Title: Sfp65A, RT03039p, Drosophila melanogaster

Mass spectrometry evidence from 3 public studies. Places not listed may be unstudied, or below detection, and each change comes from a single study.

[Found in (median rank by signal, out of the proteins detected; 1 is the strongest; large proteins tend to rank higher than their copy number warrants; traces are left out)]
female reproductive tract — rank 380 of 1700 (1 study)
male accessory gland — rank 380 of 1500 (1 study)
testis — rank 3200 of 5700 (1 study)

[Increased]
mating with iab-6cocu males vs mating with wild-type males — reproductive tract of adult mated female Drosophila melanogaster with ovaries removed — 4.3-fold (n=5)

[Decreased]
P. entomophila infection (16 h) vs uninfected — dissected guts of adult male Drosophila melanogaster — quantified only in male uninfected (n=5)